## Sus scrofa Mitochondrial import receptor subunit TOM70 (TOMM70)

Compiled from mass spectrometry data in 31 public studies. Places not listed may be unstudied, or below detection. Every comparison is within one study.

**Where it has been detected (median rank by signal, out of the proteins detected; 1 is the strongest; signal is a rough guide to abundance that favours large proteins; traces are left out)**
* caudate nucleus: #280 of 5100 (1 study)
* cerebral cortex: #560 of 4600 (1 study)
* pituitary gland: #700 of 6400 (1 study)
* right ventricle: #640 of 5000 (1 study)
* endometrium: #690 of 5100 (1 study)
* right atrium: #760 of 5200 (1 study)
* anterior pituitary cells: #840 of 6400 (1 study)
* left ventricle: #750 of 5000 (1 study)
* left atrium: #780 of 5200 (1 study)
* pancreatic ductal organoids: #1000 of 8300 (1 study)
* heart left ventricle: #590 of 2400 (2 studies, 520 to 670)
* duodenum: #740 of 3500 (1 study)
* fermented sausage (Sus scrofa with Lactococcus lactis): #560 of 1900 (1 study)
* IPEC-J2 cells (Sus scrofa with Salmonella enterica): #620 of 2100 (1 study)
* IPEC-J2 cells: #660 of 2000 (1 study)
* longissimus dorsi muscle: #1000 of 5100 (1 study)
* stomach pylorus: #800 of 3000 (1 study)
* kidney: #860 of 3300 (1 study)
* vocal fold: #600 of 1600 (1 study)
* liver: #970 of 3700 (2 studies, 800 to 1100)
* pancreas: #1400 of 6500 (2 studies, 1300 to 1500)
* granulosa cells: #1100 of 3700 (2 studies, 610 to 1500)
* distal colon: #1100 of 3200 (1 study)
* heart: #900 of 2400 (1 study)
* jejunum: #1200 of 3500 (1 study)
* breast: #980 of 2200 (1 study)
* heart: #790 of 1400 (1 study)
* lung: #1700 of 6100 (1 study)
* lung lower lobe: #1500 of 3200 (1 study)
* oocytes: #1100 of 1700 (1 study)
* lung upper lobe: #1500 of 2900 (1 study)
* lung: #2000 of 4600 (1 study)
* airway leukocytes: #1500 of 2400 (1 study)
* cecum: #1800 of 3500 (1 study)
* proximal colon: #1800 of 3500 (1 study)
* ileum: #1800 of 3300 (1 study)
* peripheral blood mononuclear cells: #1800 of 2800 (1 study)
* skeletal muscle: #1900 of 3000 (1 study)

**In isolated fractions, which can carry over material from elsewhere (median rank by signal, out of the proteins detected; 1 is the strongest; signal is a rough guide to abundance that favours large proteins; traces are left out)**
* gastric parietal cells, tubulovesicles: #180 of 2400 (1 study)
* gastric parietal cells, stimulation-associated vesicles: #420 of 2400 (1 study)

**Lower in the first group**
* longissimus dorsi muscle of large-body Lijiang pigs | 6 months vs 0 months old, large-body Lijiang pigs | 1.6× (n=3)
* longissimus dorsi muscle of small-body Lijiang pigs | 6 months vs 0 months old, small-body Lijiang pigs | 1.6× (n=3)